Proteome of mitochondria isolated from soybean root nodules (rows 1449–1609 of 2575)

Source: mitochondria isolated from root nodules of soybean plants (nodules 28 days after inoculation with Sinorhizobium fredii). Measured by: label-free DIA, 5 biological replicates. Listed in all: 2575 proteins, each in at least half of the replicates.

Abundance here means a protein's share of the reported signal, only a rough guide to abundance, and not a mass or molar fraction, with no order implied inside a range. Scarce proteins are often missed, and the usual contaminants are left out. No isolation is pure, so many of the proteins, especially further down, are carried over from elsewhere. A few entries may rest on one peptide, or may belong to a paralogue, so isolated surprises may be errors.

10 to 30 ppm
• 4-coumarate--CoA ligase-like 7 (4CLL7) from Arabidopsis thaliana	annotated in: peroxisome
• Protein ACTIVITY OF BC1 COMPLEX KINASE 7, chloroplastic (ABC1K7) from Arabidopsis thaliana	annotated in: plastid and chloroplast
• ABC transporter B family member 1 (ABCB1) from Arabidopsis thaliana	annotated in: cell membrane
• ABC transporter B family member 26, chloroplastic (ABCB26) from Arabidopsis thaliana	annotated in: plastid and chloroplast
• ABC transporter C family member 5 (ABCC5) from Arabidopsis thaliana	annotated in: membrane
• ABC transporter C family member 9 (ABCC9) from Arabidopsis thaliana	annotated in: membrane
• ABC transporter G family member 39 (ABCG39) from Arabidopsis thaliana	annotated in: membrane
• Actin-101 (AC101) from Solanum tuberosum	annotated in: cytoplasm and cytoskeleton
• Putative calcium-transporting ATPase 13, plasma membrane-type (ACA13) from Arabidopsis thaliana	annotated in: membrane
• ALA-interacting subunit 3 (ALIS3) from Arabidopsis thaliana	annotated in: Golgi and prevacuolar compartment membrane
• THO complex subunit 4D (ALY4) from Arabidopsis thaliana	annotated in: nucleus and nucleoplasm
• Allene oxide synthase 1, chloroplastic (AOS1) from Solanum lycopersicum	annotated in: plastid and chloroplast
• ADP-ribosylation factor-like protein 8c (ARL8C) from Arabidopsis thaliana	annotated in: late endosome membrane and lysosome
• Coatomer subunit epsilon-1 (At1g30630) from Arabidopsis thaliana	annotated in: cytoplasm and Golgi
• Coatomer subunit beta'-2 (At1g52360) from Arabidopsis thaliana	annotated in: cytoplasm and Golgi
• Putative transferase At1g60990, chloroplastic (At1g60990) from Arabidopsis thaliana	annotated in: plastid and chloroplast
• Flavin-containing monooxygenase FMO GS-OX-like 4 (At1g62600) from Arabidopsis thaliana
• Probable fructokinase-6, chloroplastic (At1g66430) from Arabidopsis thaliana	annotated in: plastid and chloroplast
• Pentatricopeptide repeat-containing protein At1g71210, mitochondrial (At1g71210) from Arabidopsis thaliana	annotated in: mitochondrion
• Protein ROOT HAIR DEFECTIVE 3 homolog 1 (At1g72960) from Arabidopsis thaliana	annotated in: endoplasmic reticulum
• Carboxyvinyl-carboxyphosphonate phosphorylmutase, chloroplastic (At1g77060) from Arabidopsis thaliana	annotated in: plastid and chloroplast
• Pentatricopeptide repeat-containing protein At2g32630 (At2g32630) from Arabidopsis thaliana
• Thioredoxin M4, chloroplastic (At3g15360) from Arabidopsis thaliana	annotated in: plastid and chloroplast
• Uncharacterized CRM domain-containing protein At3g25440, chloroplastic (At3g25440) from Arabidopsis thaliana	annotated in: plastid and chloroplast
• Pentatricopeptide repeat-containing protein At4g04790, mitochondrial (At4g04790) from Arabidopsis thaliana	annotated in: mitochondrion
• Putative 3'(2'),5'-bisphosphate nucleotidase, mitochondrial (At4g05090) from Arabidopsis thaliana	annotated in: mitochondrion
• Isoleucine--tRNA ligase, cytoplasmic (At4g10320) from Arabidopsis thaliana	annotated in: cytoplasm and cytosol
• ER membrane protein complex subunit 7 homolog (At4g32130) from Arabidopsis thaliana	annotated in: membrane
• Argininosuccinate lyase, chloroplastic (At5g10920) from Arabidopsis thaliana	annotated in: plastid and chloroplast
• Pentatricopeptide repeat-containing protein At5g12100, mitochondrial (At5g12100) from Arabidopsis thaliana	annotated in: mitochondrion
• Copper transport protein ATX1 (ATX1) from Arabidopsis thaliana	annotated in: cytoplasm and cytosol
• 1-acyl-sn-glycerol-3-phosphate acyltransferase BAT2, chloroplastic (BAT2) from Brassica napus	annotated in: plastid and chloroplast
• L-ascorbate oxidase homolog (Bp10) from Brassica napus	annotated in: secreted
• Cullin-associated NEDD8-dissociated protein 1 (CAND1) from Arabidopsis thaliana
• Carbamoyl phosphate synthase small chain, chloroplastic (CARA) from Oryza sativa	annotated in: plastid and chloroplast
• Protein CASP (CASP) from Arabidopsis thaliana	annotated in: Golgi
• T-complex protein 1 subunit beta (CCT2) from Arabidopsis thaliana	annotated in: cytoplasm
• T-complex protein 1 subunit gamma (CCT3) from Arabidopsis thaliana	annotated in: cytoplasm
• T-complex protein 1 subunit zeta 1 (CCT6A) from Arabidopsis thaliana	annotated in: cytoplasm
• Chalcone--flavanone isomerase 1B-2 (CHI1B2) from Glycine max
• ATP-dependent Clp protease proteolytic subunit 3, chloroplastic (CLPP3) from Arabidopsis thaliana	annotated in: plastid and chloroplast
• ATP-dependent Clp protease ATP-binding subunit CLPT1, chloroplastic (CLPT1) from Arabidopsis thaliana	annotated in: plastid and chloroplast
• Copper transporter 1 (COPT1) from Arabidopsis thaliana	annotated in: membrane
• Protoheme IX farnesyltransferase, mitochondrial (COX10) from Arabidopsis thaliana	annotated in: mitochondrion
• Cysteine-rich receptor-like protein kinase 26 (CRK26) from Arabidopsis thaliana	annotated in: membrane
• Caffeoylshikimate esterase (CSE) from Arabidopsis thaliana	annotated in: cell membrane
• Cytochrome P450 72A15 (CYP72A15) from Arabidopsis thaliana	annotated in: membrane
• Protein LUTEIN DEFICIENT 5, chloroplastic (CYP97A3) from Arabidopsis thaliana	annotated in: plastid and chloroplast
• D-amino-acid transaminase, chloroplastic (DAAT) from Arabidopsis thaliana	annotated in: plastid and chloroplast
• Protein decapping 5 (DCP5) from Arabidopsis thaliana	annotated in: cytoplasm and p-body
• Steroid 5-alpha-reductase DET2 (DET2) from Gossypium hirsutum	annotated in: membrane
• Diacylglycerol kinase 7 (DGK7) from Arabidopsis thaliana
• Dirigent protein 11 (DIR11) from Arabidopsis thaliana	annotated in: secreted and extracellular space
• Dirigent protein 19 (DIR19) from Arabidopsis thaliana	annotated in: secreted and extracellular space
• Chaperone protein dnaJ A7A, chloroplastic (DJA7A) from Oryza sativa	annotated in: plastid and chloroplast
• Very-long-chain enoyl-CoA reductase (ECR) from Arabidopsis thaliana	annotated in: endoplasmic reticulum
• ADP,ATP carrier protein ER-ANT1 (ER-ANT1) from Arabidopsis thaliana	annotated in: endoplasmic reticulum
• Eukaryotic peptide chain release factor subunit 1-3 (ERF1-3) from Arabidopsis thaliana	annotated in: cytoplasm
• Protein EXORDIUM (EXO) from Arabidopsis thaliana	annotated in: secreted and extracellular space
• Omega-3 fatty acid desaturase, chloroplastic (FAD7) from Glycine max	annotated in: plastid and chloroplast
• Formin-like protein 5 (FH5) from Oryza sativa
• Protein FLX-like 3 (FLXL3) from Arabidopsis thaliana
• Bifunctional protein FolD 1, mitochondrial (FOLD1) from Arabidopsis thaliana	annotated in: mitochondrion
• ATP-dependent zinc metalloprotease FTSH 9, chloroplastic (FTSH9) from Arabidopsis thaliana	annotated in: plastid and chloroplast
• Probable inactive ATP-dependent zinc metalloprotease FTSHI 1, chloroplastic (FTSHI1) from Arabidopsis thaliana	annotated in: plastid and chloroplast
• Glutamate decarboxylase 1 (GAD1) from Arabidopsis thaliana
• Guanosine nucleotide diphosphate dissociation inhibitor 2 (GDI2) from Arabidopsis thaliana
• 14-3-3-like protein B (GF14B) from Glycine max
• 14-3-3-like protein C (GF14C) from Glycine max
• Lactoylglutathione lyase (GLXI) from Glycine max
• Glyoxylate/succinic semialdehyde reductase 2, chloroplastic (GLYR2) from Arabidopsis thaliana	annotated in: plastid and chloroplast
• Probable glycerol-3-phosphate acyltransferase 8 (GPAT8) from Arabidopsis thaliana	annotated in: membrane
• Cytochrome P450 CYP73A100 (H2DH22) from Panax ginseng	annotated in: membrane
• Glutamyl-tRNA reductase 1, chloroplastic (HEMA1) from Cucumis sativus	annotated in: plastid and chloroplast
• Bifunctional adenosine 5'-phosphosulfate phosphorylase/adenylylsulfatase HINT4 (HINT4) from Arabidopsis thaliana	annotated in: peroxisome
• Copper-transporting ATPase HMA4 (HMA4) from Oryza sativa	annotated in: vacuole
• Extensin (HRGPNT3) from Nicotiana tabacum	annotated in: secreted and primary cell wall
• Isopentenyl-diphosphate Delta-isomerase II (IPI2) from Camptotheca acuminata
• 3-oxoacyl-[acyl-carrier-protein] synthase, mitochondrial (KAS) from Arabidopsis thaliana	annotated in: mitochondrion
• Beta-ketoacyl-[acyl-carrier-protein] synthase III A, chloroplastic (KAS3A) from Cuphea wrightii	annotated in: plastid and chloroplast
• Endoglucanase 25 (KOR) from Arabidopsis thaliana	annotated in: cell membrane
• Lon protease homolog 2, peroxisomal (LON2) from Arabidopsis thaliana	annotated in: peroxisome
• Lysophospholipid acyltransferase LPEAT2 (LPEAT2) from Arabidopsis thaliana	annotated in: Golgi and late endosome membrane
• Sm-like protein LSM5 (LSM5) from Arabidopsis thaliana	annotated in: cytoplasm and nucleus
• Malate dehydrogenase, glyoxysomal (MDHG) from Cucumis sativus	annotated in: glyoxysome
• Mediator of RNA polymerase II transcription subunit 25 (MED25) from Arabidopsis thaliana	annotated in: nucleus
• Transcription termination factor MTERF15, mitochondrial (MTERF15) from Arabidopsis thaliana	annotated in: mitochondrion
• Nodulin-13 (N13) from Medicago truncatula
• NAD kinase 2, chloroplastic (NADK2) from Arabidopsis thaliana	annotated in: plastid and chloroplast
• Neutral ceramidase 1 (NCER1) from Arabidopsis thaliana	annotated in: secreted and endoplasmic reticulum
• Sodium/calcium exchanger NCL (NCL) from Arabidopsis thaliana	annotated in: cell membrane and vacuole
• Ferredoxin--nitrite reductase, chloroplastic (NIR1) from Betula pendula	annotated in: plastid and chloroplast
• Organellar oligopeptidase A, chloroplastic/mitochondrial (OOP) from Arabidopsis thaliana	annotated in: mitochondrion and plastid
• Thioredoxin-like 3-3 (Os04g0560200) from Oryza sativa
• Nucleolin 2 (Os04g0620700) from Oryza sativa	annotated in: nucleus and nucleolus
• Ribulose-phosphate 3-epimerase, cytoplasmic isoform (Os09g0505700) from Oryza sativa	annotated in: cytoplasm
• Clathrin heavy chain 2 (Os12g0104800) from Oryza sativa	annotated in: cytoplasmic vesicle membrane and membrane
• Hyperosmolality-gated Ca2+ permeable channel 1.8 (OSCA1.8) from Arabidopsis thaliana	annotated in: Golgi and cell membrane
• 31 kDa ribonucleoprotein, chloroplastic (P19683) from Nicotiana sylvestris	annotated in: plastid and chloroplast
• Polyubiquitin (P22589) from Phytophthora infestans	annotated in: cytoplasm and nucleus
• Serine hydroxymethyltransferase, mitochondrial (P50433) from Solanum tuberosum	annotated in: mitochondrion
• Copper-transporting ATPase PAA1, chloroplastic (PAA1) from Arabidopsis thaliana	annotated in: plastid and chloroplast
• Pectin acetylesterase 8 (PAE8) from Arabidopsis thaliana	annotated in: secreted and cell wall
• Proteasome subunit alpha type-1-B (PAF2) from Arabidopsis thaliana	annotated in: cytoplasm and nucleus
• 3-phosphoinositide-dependent protein kinase 2 (PDPK2) from Arabidopsis thaliana	annotated in: cytoplasm and membrane
• Peroxidase 22 (PER22) from Arabidopsis thaliana	annotated in: secreted and vacuole
• Peroxidase 52 (PER52) from Arabidopsis thaliana	annotated in: secreted
• Peroxisome biogenesis protein 3-2 (PEX3-2) from Arabidopsis thaliana	annotated in: peroxisome
• ATP-dependent 6-phosphofructokinase 3 (PFK3) from Arabidopsis thaliana	annotated in: cytoplasm
• 6-phosphogluconate dehydrogenase, decarboxylating 2 (PGD2) from Arabidopsis thaliana	annotated in: cytoplasm and cytosol
• Protein-L-isoaspartate O-methyltransferase 1 (PIMT1) from Arabidopsis thaliana	annotated in: cytoplasm
• Pectinesterase/pectinesterase inhibitor 3 (PME3) from Arabidopsis thaliana	annotated in: secreted and extracellular space
• Photosynthetic NDH subunit of subcomplex B 2, chloroplastic (PNSB2) from Arabidopsis thaliana	annotated in: plastid and chloroplast
• 16 kDa phloem protein 2 (PP16-2) from Arabidopsis thaliana
• Serine/threonine-protein phosphatase 2A 65 kDa regulatory subunit A beta isoform (PP2AA2) from Arabidopsis thaliana	annotated in: cytoplasm and cytosol
• Wound-induced basic protein (PR4) from Phaseolus vulgaris
• Pre-mRNA-processing-splicing factor 8A (PRP8A) from Arabidopsis thaliana	annotated in: nucleus
• Photosystem II 22 kDa protein, chloroplastic (PSBS) from Spinacia oleracea	annotated in: plastid and chloroplast
• HMG-Y-related protein A (Q00423) from Glycine max	annotated in: nucleus
• Pyruvate kinase, cytosolic isozyme (Q42954) from Nicotiana tabacum	annotated in: cytoplasm
• Peptide methionine sulfoxide reductase (Q9SEC2) from Lactuca sativa
• Nicotinate-nucleotide pyrophosphorylase [carboxylating], chloroplastic (QPT) from Arabidopsis thaliana	annotated in: plastid and chloroplast
• Rac-like GTP-binding protein RAC1 (RAC1) from Lotus japonicus	annotated in: cytoplasm and membrane
• Rubisco accumulation factor 1.1, chloroplastic (RAF1.1) from Arabidopsis thaliana	annotated in: plastid and chloroplast
• RHOMBOID-like protein 12, mitochondrial (RBL12) from Arabidopsis thaliana	annotated in: mitochondrion
• RHOMBOID-like protein 2 (RBL2) from Arabidopsis thaliana	annotated in: Golgi
• Large ribosomal subunit protein bL12c (RPL12) from Nicotiana tabacum	annotated in: plastid and chloroplast
• Large ribosomal subunit protein uL13w (RPL13AD) from Arabidopsis thaliana
• Large ribosomal subunit protein uL22z (RPL17A) from Arabidopsis thaliana
• Large ribosomal subunit protein uL2cy (rpl2-B) from Glycine max	annotated in: plastid and chloroplast
• Large ribosomal subunit protein eL27 (RPL27) from Pisum sativum
• Large ribosomal subunit protein uL3 (RPL3) from Oryza sativa	annotated in: cytoplasm
• 26S proteasome non-ATPase regulatory subunit 1 homolog A (RPN2A) from Arabidopsis thaliana
• Large ribosomal subunit protein P1 (RPP1A) from Zea mays
• Putative disease resistance RPP13-like protein 1 (RPPL1) from Arabidopsis thaliana
• 26S proteasome regulatory subunit 7 (RPT1) from Spinacia oleracea	annotated in: cytoplasm and nucleus
• Protein RRP6-like 3 (RRP6L3) from Arabidopsis thaliana	annotated in: cytoplasm and cytosol
• Glycine-rich RNA-binding protein RZ1A (RZ1A) from Arabidopsis thaliana	annotated in: nucleus and cytoplasm
• Small RNA-binding protein 11, chloroplastic (S-RBP11) from Arabidopsis thaliana	annotated in: plastid and chloroplast
• 3'(2'),5'-bisphosphate nucleotidase 1 (SAL1) from Arabidopsis thaliana
• 1,4-alpha-glucan-branching enzyme 1, chloroplastic/amyloplastic (SBEII) from Pisum sativum	annotated in: plastid and chloroplast
• Subtilisin-like protease SBT1.7 (SBT1.7) from Arabidopsis thaliana	annotated in: secreted and cell wall
• Delta(8)-fatty-acid desaturase 2 (SLD2) from Arabidopsis thaliana	annotated in: endoplasmic reticulum
• DExH-box ATP-dependent RNA helicase DExH16, mitochondrial (SUV3) from Arabidopsis thaliana	annotated in: nucleus and mitochondrion
• Synaptotagmin-5 (SYT5) from Arabidopsis thaliana	annotated in: membrane
• Protein TIC 22-like, chloroplastic (TIC22L) from Arabidopsis thaliana	annotated in: plastid and chloroplast
• Mitochondrial import inner membrane translocase subunit TIM8 (TIM8) from Arabidopsis thaliana	annotated in: mitochondrion
• Mitochondrial import inner membrane translocase subunit Tim9 (TIM9) from Mesembryanthemum crystallinum	annotated in: mitochondrion
• Peptidyl-prolyl cis-trans isomerase, chloroplastic (TLP40) from Spinacia oleracea	annotated in: plastid and chloroplast
• Transmembrane 9 superfamily member 8 (TMN8) from Arabidopsis thaliana	annotated in: endosome membrane and Golgi
• Protein TPLATE (TPLATE) from Arabidopsis thaliana	annotated in: cytoplasm and cytoskeleton
• Topless-related protein 3 (TPR3) from Arabidopsis thaliana	annotated in: nucleus
• Tryptophan synthase beta chain 2, chloroplastic (TSB) from Camptotheca acuminata	annotated in: plastid and chloroplast
• Ubiquitin C-terminal hydrolase 12 (UBP12) from Arabidopsis thaliana
• Ubiquitin-conjugating enzyme E2 variant 1D (UEV1D) from Arabidopsis thaliana
• Probable UDP-arabinopyranose mutase 1 (UPTG) from Pisum sativum	annotated in: secreted and cell wall
• UDP-glucuronic acid decarboxylase 6 (UXS6) from Arabidopsis thaliana	annotated in: cytoplasm
• V-type proton ATPase subunit c''1 (VHA-c''1) from Arabidopsis thaliana	annotated in: endoplasmic reticulum and Golgi
• Vacuolar protein sorting-associated protein 24 homolog 1 (VPS24-1) from Arabidopsis thaliana	annotated in: endosome
• Single-stranded DNA-binding protein WHY1, chloroplastic (WHY1) from Solanum tuberosum	annotated in: nucleus and plastid
• Myosin-17 (XI-K) from Arabidopsis thaliana	annotated in: cytoplasm